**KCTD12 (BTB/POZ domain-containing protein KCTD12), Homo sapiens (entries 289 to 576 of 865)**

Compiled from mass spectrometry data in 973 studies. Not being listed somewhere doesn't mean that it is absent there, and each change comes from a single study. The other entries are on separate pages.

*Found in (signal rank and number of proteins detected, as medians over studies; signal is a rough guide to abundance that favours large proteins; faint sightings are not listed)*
- iPSC-derived skeletal muscle cells [no. 730 of 1200 (1 study)]
- skin fibroblasts [no. 1400 of 4100 (9 studies, middle half 1300 to 1500)]
- SUM159PT cells [no. 1700 of 6000 (2 studies, 1500 to 1800)]
- frontal lobe [no. 1200 of 2900 (1 study)]
- occipital cortex [no. 1300 of 3800 (1 study)]
- SCC61 cells [no. 1200 of 3300 (1 study)]
- ascending colon [no. 1000 of 2300 (1 study)]
- pelvis bone marrow [no. 1600 of 5500 (1 study)]
- prostate [no. 1100 of 2500 (3 studies, 910 to 3500)]
- COR-L24 cells [no. 2000 of 8500 (1 study)]
- parietal cortex [no. 1300 of 3700 (1 study)]
- seminal vesicle [no. 940 of 1800 (1 study)]
- mural thrombus [no. 920 of 1700 (1 study)]
- kidney cortex [no. 1200 of 3100 (3 studies, 440 to 1800)]
- frontal cortex [no. 1300 of 3700 (5 studies, 990 to 1800)]
- brown adipocytes [no. 1200 of 3100 (1 study)]
- skeletal muscle [no. 1200 of 3000 (9 studies, middle half 1200 to 1300)]
- IMR-32 cells [no. 1300 of 3200 (1 study)]
- SK-N-SH cells (Homo sapiens with Japanese encephalitis virus) [no. 1300 of 3200 (1 study)]
- C1R cells [no. 1100 of 2200 (1 study)]
- cartilage chondrocytes [no. 1200 of 3100 (1 study)]
- keratinocytes [no. 1400 of 4000 (5 studies, 710 to 1600)]
- SK-N-SH cells (Homo sapiens with West Nile virus) [no. 1300 of 3200 (1 study)]
- HEK293T cells (Homo sapiens with Severe acute respiratory syndrome coronavirus 2) [no. 1600 of 5200 (1 study)]
- pancreatic duct-like organoids [no. 1500 of 4200 (1 study)]
- SIG-M5 cells [no. 1700 of 5800 (1 study)]
- colon goblet cells [no. 1900 of 6800 (1 study)]
- DKFZ-BT40 cells [no. 1700 of 5600 (1 study)]
- metastatic tumor [no. 1000 of 2100 (1 study)]
- NLF cells [no. 1400 of 3600 (1 study)]
- LNCaP-abl cells [no. 1000 of 1900 (1 study)]
- amygdala [no. 960 of 1700 (1 study)]
- testicular peritubular cells [no. 800 of 1200 (1 study)]
- MDA-MB-231-LM2 cells [no. 1800 of 5600 (1 study)]
- oral squamous cell carcinoma tissue [no. 970 of 1700 (1 study)]
- D283 Med cells [no. 2300 of 9600 (1 study)]
- adipocytes [no. 1400 of 3700 (2 studies, 1400 to 1500)]
- HaCaT cells (Homo sapiens with Human alphaherpesvirus 1) [no. 1900 of 6600 (1 study)]
- KGN cells [no. 1600 of 4600 (2 studies, 1500 to 1700)]
- cancer-associated fibroblasts [no. 2000 of 6700 (2 studies, 490 to 3400)]
- liver [no. 1700 of 4800 (18 studies, middle half 1400 to 2500)]
- prefrontal cortex [no. 980 of 1600 (3 studies, 880 to 1600)]
- myotubes [no. 1200 of 2500 (3 studies, 790 to 2500)]
- 293T cells [no. 1800 of 5400 (2 studies, 1400 to 2200)]
- NB1 cells [no. 2200 of 8300 (2 studies, 1800 to 2700)]
- fibroblasts [no. 1700 of 4700 (2 studies, 1500 to 1800)]
- nasal secretions [no. 920 of 1400 (1 study)]
- tumor pericytes [no. 1800 of 5600 (1 study)]
- MRC-5 cells (Homo sapiens with Simian adenovirus Y25 with Severe acute respiratory syndrome coronavirus 2) [no. 1900 of 5900 (1 study)]
- right ventricle myocardium [no. 1300 of 2600 (1 study)]
- BT-549 cells [no. 1900 of 5900 (4 studies, 1600 to 2300)]
- exocrine pancreas [no. 1900 of 5800 (2 studies, 690 to 3100)]
- gastric tumor tissue immune cells [no. 1000 of 1600 (1 study)]
- iPSC-derived cardioids [no. 1700 of 4600 (1 study)]
- heart [no. 1300 of 2800 (5 studies, 940 to 1700)]
- 143B cells [no. 1700 of 4500 (1 study)]
- HPDE cells [no. 1300 of 2500 (1 study)]
- OCI-AML3 cells [no. 1700 of 4300 (3 studies, 1000 to 1900)]
- amniotic fluid [no. 1100 of 1700 (2 studies, 930 to 1200)]
- NCI-H660 cells [no. 2500 of 9500 (1 study)]
- SGBS preadipocytes [no. 1300 of 2600 (1 study)]
- HCA2 fibroblasts [no. 1200 of 2000 (1 study)]
- A549-ACE2 cells (Homo sapiens with Severe acute respiratory syndrome coronavirus 2) [no. 1900 of 5200 (1 study)]
- NCI-H929 cells [no. 2400 of 8500 (1 study)]
- NB4 cells [no. 1600 of 3800 (1 study)]
- adrenal medulla [no. 1300 of 2400 (1 study)]
- SNU-C5 cells (Homo sapiens with Escherichia coli) [no. 2500 of 9100 (1 study)]
- neural progenitor cells [no. 2000 of 5700 (1 study)]
- A549-ACE2 cells [no. 1900 of 5100 (1 study)]
- MDA-MB-231 cells [no. 2000 of 5600 (25 studies, middle half 1600 to 2600)]
- MDA-MB-415 cells [no. 1700 of 4000 (1 study)]
- RD cells (Homo sapiens with Enterovirus A71) [no. 1400 of 2600 (1 study)]
- olfactory neuroepithelial cells [no. 1500 of 2900 (1 study)]
- tumor-associated macrophages [no. 1800 of 4700 (2 studies, 380 to 3300)]
- iPSC-derived neurons [no. 2300 of 6900 (5 studies, 210 to 3300)]
- MRC-5 cells [no. 1900 of 4700 (2 studies, 1700 to 2000)]
- differentiated neural progenitor cells [no. 2100 of 5900 (1 study)]
- SNU-C5 cells [no. 2500 of 8000 (1 study)]
- skeletal muscle fibers [no. 1300 of 2300 (2 studies, 1000 to 1600)]
- patient-derived tumoroids [no. 2300 of 6600 (1 study)]
- H441 cells [no. 2400 of 7700 (2 studies, 2100 to 2700)]
- PC-3 and PC-3M cells [no. 1400 of 2600 (1 study)]
- telencephalic organoids [no. 2100 of 5900 (1 study)]
- granulosa cells [no. 1800 of 4000 (4 studies, 1200 to 2400)]
- double-positive cells [no. 2100 of 5800 (1 study)]
- neurons [no. 2100 of 5800 (1 study)]
- MCF10A cells [no. 2300 of 6400 (6 studies, 2000 to 2800)]
- limbal epithelial stem cells [no. 1800 of 4100 (1 study)]
- cholangiocytes [no. 2500 of 7500 (1 study)]
- acute myeloid leukemia cells [no. 1900 of 4300 (1 study)]
- leukemic stem/progenitor cells [no. 2500 of 7800 (1 study)]
- motor cortex [no. 1600 of 3000 (1 study)]
- HGEK-16 gingival keratinocytes (Homo sapiens with Aggregatibacter aphrophilus) [no. 1700 of 3300 (1 study)]
- meibomian gland carcinoma cells [no. 1800 of 3800 (1 study)]
- QBI-293 cells [no. 2400 of 7000 (1 study)]
- Merkel cell carcinoma xenograft tumor (Homo sapiens with Mus musculus) [no. 3000 of 11000 (1 study)]
- jejunal enterocytes [no. 2300 of 6200 (1 study)]
- cultured breast cell line [no. 2500 of 6900 (1 study)]
- Hs 578T cells [no. 2200 of 5600 (2 studies, 850 to 3600)]
- dermal microvascular endothelial cells [no. 2400 of 6700 (2 studies, 520 to 4300)]
- myospheres [no. 1500 of 2500 (1 study)]
- SK-N-BE(2) cells [no. 2500 of 6600 (2 studies, 2400 to 2500)]
- vertebra bone marrow [no. 2300 of 5400 (1 study)]
- HUVEC-CS cells [no. 2400 of 5900 (1 study)]
- peripheral blood leukemia cells [no. 2300 of 5600 (3 studies, 1500 to 3300)]
- LGG275 astrocytoma cells [no. 2200 of 5300 (1 study)]
- pheochromocytoma cells [no. 1900 of 3600 (1 study)]
- uterine fluid [no. 1500 of 2400 (1 study)]
- HGEK-16 gingival keratinocytes (Homo sapiens with Aggregatibacter aphrophilus with Aggregatibacter actinomycetemcomitans) [no. 1800 of 3300 (1 study)]
- T cells [no. 1800 of 3200 (2 studies, 880 to 2600)]
- pericytes (Homo sapiens with Human immunodeficiency virus 1 with Severe acute respiratory syndrome coronavirus 2) [no. 2500 of 6500 (1 study)]
- jejunal enteroids [no. 2500 of 6700 (1 study)]
- NCI-H292 cells [no. 2400 of 6000 (1 study)]
- SK-N-BE(2) cells (Homo sapiens with Human alphaherpesvirus 3) [no. 2300 of 5600 (1 study)]
- A431/CCKBR cells [no. 1900 of 3500 (1 study)]
- T47D cells [no. 2100 of 4300 (2 studies, 2000 to 2100)]
- THP-1 cells [no. 2300 of 5200 (14 studies, middle half 1600 to 2800)]
- nasal epithelium ALI culture (Homo sapiens with Severe acute respiratory syndrome coronavirus 2) [no. 2100 of 4300 (1 study)]
- EGI-1 cells [no. 2400 of 5800 (1 study)]
- bone marrow leukemic blasts [no. 1500 of 2200 (1 study)]
- iPSC-derived retinal pigment epithelium [no. 2800 of 7600 (1 study)]
- interventricular septum [no. 2400 of 5400 (1 study)]
- Caco-2 cells (Homo sapiens with Severe acute respiratory syndrome coronavirus 2) [no. 2300 of 5200 (1 study)]
- pericytes [no. 2600 of 6500 (1 study)]
- HGEK-16 gingival keratinocytes [no. 1800 of 3100 (1 study)]
- OKF6/TERT1 cells [no. 2100 of 4100 (1 study)]
- MKL-1 cells (Homo sapiens with Merkel cell polyomavirus) [no. 2100 of 3900 (1 study)]
- OCI-AML2 cells [no. 2400 of 5200 (2 studies, 2100 to 2700)]
- iPSC-derived neural cells [no. 3000 of 8300 (1 study)]
- glioma stem cells [no. 3100 of 8500 (2 studies, 2200 to 4000)]
- EA.hy926 cells [no. 3000 of 7900 (2 studies, 2100 to 3800)]
- nasal epithelium ALI culture [no. 2200 of 4300 (1 study)]
- pericytes (Homo sapiens with Severe acute respiratory syndrome coronavirus 2) [no. 2700 of 6500 (1 study)]
- T24 cells [no. 2600 of 6100 (2 studies, 1100 to 4200)]
- iPSC-derived astrocytes (Homo sapiens with JC polyomavirus) [no. 2900 of 7600 (1 study)]
- RPMI 8226 cells [no. 1900 of 3200 (2 studies, 870 to 3000)]
- WI-38 cells [no. 1700 of 2500 (1 study)]
- urothelial tumor cells [no. 2100 of 3700 (1 study)]
- giant cell tumor of bone cells [no. 2900 of 7000 (1 study)]
- peripheral blood AML blasts [no. 2600 of 5500 (1 study)]
- dorsolateral prefrontal cortex [no. 1900 of 2800 (1 study)]
- epidermis [no. 1800 of 2600 (1 study)]
- Ewing sarcoma xenograft tumors (Homo sapiens with Mus musculus) [no. 2600 of 5600 (1 study)]
- HSC-6 cells [no. 2000 of 3200 (1 study)]
- urothelial cells (Homo sapiens with BK polyomavirus) [no. 3100 of 7500 (1 study)]
- BEAS-2B cells [no. 2600 of 5100 (2 studies, 880 to 4200)]
- Huh7 cells (Homo sapiens with Severe acute respiratory syndrome coronavirus 2) [no. 3100 of 7600 (1 study)]
- adipose-derived stem cells [no. 2000 of 3100 (1 study)]
- osteosarcoma cells [no. 3000 of 7100 (1 study)]
- HGEK-16 gingival keratinocytes (Homo sapiens with Aggregatibacter actinomycetemcomitans) [no. 2100 of 3300 (1 study)]
- trophoblast stem cells [no. 2600 of 5200 (2 studies)]
- soleus muscle [no. 2500 of 4700 (2 studies, 1200 to 3800)]
- NCI-H1975 cells [no. 3300 of 7900 (1 study)]
- MM.1S cells [no. 2900 of 6100 (6 studies, 2500 to 4800)]
- Ewing sarcoma cells [no. 3200 of 7300 (1 study)]
- urothelial cells [no. 3200 of 7500 (1 study)]
- Mast97 cells [no. 3500 of 8700 (1 study)]
- THP-1 cells (Homo sapiens with Mycobacterium marinum) [no. 2100 of 3100 (1 study)]
- mammary epithelial and breast cancer cell lines [no. 2500 of 4300 (1 study)]
- neuroepithelial stem cells [no. 2200 of 3200 (1 study)]
- MAST109 cells [no. 3500 of 8700 (1 study)]
- CuFi-5 cells [no. 2300 of 3700 (1 study)]
- JJN-3 cells [no. 3500 of 8400 (1 study)]
- SW1990 cells [no. 3200 of 7000 (1 study)]
- cervical squamous cell carcinoma cells [no. 3000 of 6300 (1 study)]
- SCC-25 cells [no. 2200 of 3300 (1 study)]
- BE(2)-C cells [no. 2900 of 5400 (2 studies, 2400 to 3300)]
- OPM-2 cells [no. 3500 of 8100 (1 study)]
- foreskin fibroblasts [no. 2800 of 5100 (2 studies, 760 to 4900)]
- SEM cells [no. 3600 of 8100 (1 study)]
- cultured cancer cells [no. 3700 of 8300 (1 study)]
- SH-SY5Y cells [no. 3500 of 7500 (10 studies, middle half 2700 to 4000)]
- SKM-1 cells [no. 3100 of 6000 (1 study)]
- LPS141 cells [no. 3300 of 6600 (1 study)]
- MelJuSo cells [no. 3300 of 6700 (1 study)]
- stratum corneum [no. 2400 of 3500 (1 study)]
- MCF7 cells [no. 3000 of 5400 (5 studies, 2600 to 4400)]
- NT2-D1 cells [no. 2900 of 4800 (1 study)]
- bone marrow plasma cells [no. 3200 of 5900 (1 study)]
- Jurkat cells [no. 3500 of 7100 (8 studies, middle half 2900 to 4700)]
- Ishikawa cells [no. 3000 of 5400 (2 studies, 1700 to 4400)]
- SW480 cells [no. 3700 of 7900 (1 study)]
- A-498 cells [no. 3600 of 7400 (1 study)]
- THP-1 macrophages (Homo sapiens with Vaccinia virus) [no. 3600 of 7200 (1 study)]
- LM2 cells [no. 3700 of 7400 (1 study)]
- SCC13 cells [no. 2800 of 4400 (1 study)]
- ES-2 cells [no. 3000 of 4800 (1 study)]
- transplanted colon organoids [no. 2900 of 4700 (1 study)]
- PC-3 cells [no. 3500 of 6600 (6 studies, 2800 to 4200)]
- liver spheroids [no. 3300 of 5900 (1 study)]
- WM239A cells [no. 3700 of 7200 (1 study)]
- A1847 cells [no. 2900 of 4400 (1 study)]
- pancreatic cancer cells [no. 3400 of 6300 (1 study)]
- valve interstitial cells [no. 3800 of 7600 (1 study)]
- patient-derived glioblastoma cells [no. 2800 of 4100 (1 study)]
- KYSE-270 cells [no. 4000 of 8300 (1 study)]
- LP-1 cells [no. 3900 of 8100 (1 study)]
- PNT1A cells [no. 3200 of 5300 (1 study)]
- MEL202 R625G-DEG cells [no. 3900 of 7900 (1 study)]
- RPE1 cells [no. 3200 of 5100 (2 studies, 3100 to 3300)]
- DAOY cells [no. 3800 of 7000 (1 study)]
- 22Rv1 cells [no. 3300 of 5100 (3 studies, 1400 to 4400)]
- A375R cells [no. 3500 of 5600 (1 study)]
- 2-cell embryo [no. 3600 of 6100 (1 study)]
- BT-474 cells [no. 4000 of 7300 (2 studies, 2100 to 5800)]
- SU.86.86 cells [no. 4100 of 7900 (1 study)]
- luminal progenitor cells [no. 3600 of 5800 (1 study)]
- CD4+CCR6+ T cells [no. 3300 of 5000 (1 study)]
- HT-29 cells [no. 4600 of 9400 (2 studies, 4400 to 4800)]
- OVCAR-8 cells [no. 3700 of 6000 (1 study)]
- MV4-11 cells [no. 4400 of 8400 (2 studies, 3800 to 5100)]
- ML-2 cells [no. 3700 of 5800 (1 study)]
- LM3 cells [no. 3500 of 5300 (1 study)]
- AMO-1 cells [no. 3500 of 5300 (1 study)]
- KURAMOCHI cells [no. 3500 of 5100 (1 study)]
- HT-1080 cells [no. 4500 of 8500 (2 studies, 4000 to 5000)]
- iPSC-derived myoblasts [no. 3700 of 5700 (1 study)]
- naive T cells [no. 3600 of 5400 (1 study)]
- embryoid bodies [no. 4200 of 7200 (1 study)]
- induced pluripotent stem cells [no. 4400 of 7900 (10 studies, middle half 3600 to 5000)]
- kidney tubular epithelial cells [no. 4800 of 9200 (1 study)]
- hTERT RPE-1 cells [no. 4500 of 7800 (2 studies, 3700 to 5400)]
- embryonic stem cells [no. 4900 of 9000 (1 study)]
- 1BR3-hTERT cells [no. 4400 of 7400 (1 study)]
- GAMG cells [no. 4300 of 7000 (2 studies, 4100 to 4500)]
- anterior lens capsule [no. 3800 of 5500 (1 study)]
- skin organoid epidermis [no. 4400 of 7100 (1 study)]
- pluripotent stem cells [no. 3900 of 5600 (1 study)]
- SW620 cells [no. 4700 of 7900 (1 study)]
- retinal pigment epithelium [no. 4400 of 7100 (1 study)]
- HFFF-TERT fibroblasts (Homo sapiens with Human betaherpesvirus 5) [no. 4700 of 7800 (1 study)]
- NCI-H1568 cells [no. 4600 of 7200 (1 study)]
- iPSC-derived neuronal cells [no. 4700 of 7600 (1 study)]
- U2OS cells [no. 4700 of 7300 (4 studies, 4600 to 5500)]
- SK-MEL-147 cells [no. 4900 of 8000 (1 study)]
- A549 cells [no. 4500 of 6900 (3 studies, 3600 to 5600)]
- renal proximal tubular epithelial cells (Homo sapiens with BK polyomavirus) [no. 4400 of 6400 (1 study)]
- mesangial cells [no. 4600 of 6800 (1 study)]
- HAP1 cells [no. 4900 of 7600 (5 studies, 3900 to 5200)]
- iPSC-derived midbrain progenitor cells [no. 4700 of 6700 (1 study)]
- colon organoids [no. 5100 of 7500 (1 study)]
- EBC-1 cells [no. 4900 of 7100 (1 study)]
- IMR-90 cells [no. 5100 of 7500 (1 study)]
- A375 cells [no. 5300 of 8000 (3 studies, 2200 to 5600)]
- MD55A3 cells [no. 5200 of 7700 (1 study)]
- renal proximal tubular epithelial cells [no. 5200 of 7500 (1 study)]
- PSN1 cells [no. 5700 of 8900 (1 study)]
- lymphoma cell lines [no. 5800 of 9100 (1 study)]
- prostate cancer cells [no. 6200 of 9600 (1 study)]
- HCT116 cells [no. 6500 of 11000 (1 study)]

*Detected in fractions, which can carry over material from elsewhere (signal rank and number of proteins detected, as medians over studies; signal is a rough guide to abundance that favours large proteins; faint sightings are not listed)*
- brain white matter, myelin [no. 170 of 4600 (1 study)]
- lung, soluble fraction [no. 130 of 2300 (1 study)]
- engineered vascular tissue, soluble extract [no. 260 of 8100 (1 study)]
- mesenchymal stromal cells, extracellular vesicles [no. 150 of 2200 (1 study)]
- engineered vascular tissue, ECM-enriched extract (guanidine) [no. 320 of 7800 (1 study)]
- HEK293F cells, cytosol [no. 250 of 2900 (1 study)]
- circulating angiogenic cells, culture medium [no. 160 of 1100 (1 study)]
- aorta, heparin cation exchange peak [no. 210 of 1900 (1 study)]
- angular gyrus, sarkosyl-insoluble fraction [no. 440 of 7500 (1 study)]
- brain microvascular endothelial cells, extracellular vesicles [no. 290 of 2200 (2 studies, 260 to 320)]
- HEK293F cells, cytoplasm [no. 510 of 5700 (1 study)]
- brain microvessels, microvessels [no. 270 of 1600 (1 study)]
- endothelial cells, soluble fraction [no. 160 of 530 (1 study)]
- dermis, salt-extractable matrix [no. 180 of 640 (1 study)]
- adipocytes, culture medium [no. 280 of 1600 (1 study)]
- spinal microtissues, culture medium [no. 200 of 830 (1 study)]
- appendix, lysosome-enriched fraction [no. 340 of 2100 (1 study)]
- glioblastoma cells, culture medium [no. 380 of 2300 (1 study)]
- HEK293 cells, culture medium [no. 400 of 2500 (1 study)]
- BEAS-2B cells, cytoplasm [no. 510 of 3800 (1 study)]
- BEAS-2B cells, nucleus [no. 540 of 3600 (1 study)]
- HEK293 cells, cytosol [no. 540 of 3500 (1 study)]
- aorta, anion exchange late peak [no. 380 of 1700 (1 study)]
- white matter, extracellular vesicles [no. 590 of 3500 (1 study)]
- lung, insoluble fraction [no. 380 of 1400 (1 study)]
- ascites, extracellular vesicles [no. 410 of 1500 (1 study)]
- fetal cortex cerebroids, cellular CHAPS-soluble fraction [no. 560 of 2700 (1 study)]
- iPSC-derived cardiomyocytes, culture medium [no. 420 of 1500 (1 study)]
- HEK293T cells, gel filtration complex fractions [no. 430 of 1500 (1 study)]
- skin, cellular extract [no. 430 of 1500 (1 study)]
- neuroblastoma xenograft, plasma membrane [no. 710 of 4000 (1 study)]
- hippocampus, RIPA buffer extract [no. 720 of 4200 (1 study)]
- dental pulp stem cells, culture medium [no. 540 of 2300 (1 study)]
- umbilical vein endothelial cells, mitochondria (Homo sapiens with Acinetobacter baumannii) [no. 570 of 2600 (1 study)]
- aorta, whole extract [no. 520 of 2000 (1 study)]
- bronchoalveolar lavage fluid, depleted of abundant proteins [no. 480 of 1700 (1 study)]
- HUVEC, culture medium [no. 660 of 3100 (1 study)]
- MDA-MB-231 cells, culture medium [no. 640 of 3000 (1 study)]